Mycobacterium tuberculosis Rv0795 (Insertion element IS6110 uncharacterized 12.0 kDa protein)

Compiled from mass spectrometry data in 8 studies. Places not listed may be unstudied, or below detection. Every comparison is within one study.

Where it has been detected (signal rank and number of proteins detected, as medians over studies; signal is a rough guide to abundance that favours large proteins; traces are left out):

* cultured cells — rank 640 of 2000 (8 studies, middle half 390 to 980)

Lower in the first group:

* zinc-limited vs zinc-replete medium, in Mycobacterium tuberculosis H37Rv cultures in Sauton's medium: 4-fold (n=3)
* corramycin (0.125x MIC, 5 d) vs DMSO, in Mycobacterium tuberculosis H37Ra cells grown in 7H9 medium with OADC: 2-fold (n=4)